crf3-1 (SNF2-family ATP dependent chromatin remodeling factor snf21) in Neurospora crassa [Q7RYI6]

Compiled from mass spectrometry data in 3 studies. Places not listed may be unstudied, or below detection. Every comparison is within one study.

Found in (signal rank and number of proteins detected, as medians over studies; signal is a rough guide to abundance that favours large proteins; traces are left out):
  mycelium — no. 750 of 3600 (1 study)
  conidia — no. 1200 of 3600 (1 study)
  cultured cells — no. 1300 of 3200 (2 studies, 1200 to 1500)